spuH Spermidine/putrescine ABC transporter-permease subunit, Pseudomonas putida [Q88CK3]

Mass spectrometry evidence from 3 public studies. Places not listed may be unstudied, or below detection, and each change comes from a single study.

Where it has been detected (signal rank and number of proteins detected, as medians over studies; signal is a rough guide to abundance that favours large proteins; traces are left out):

cultured cells [no. 1900 of 3200 (2 studies, 1400 to 2400)]

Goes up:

Pseudomonas putida KT2440 CRISPRi strains engineered for isoprenol production; CRISPRi PP_0751+PP_4192 vs control strain: 1.6× (n=3)
Pseudomonas putida KT2440 CRISPRi strains engineered for isoprenol production; CRISPRi PP_0814+PP_0815+PP_1506 vs control strain: 1.6× (n=3)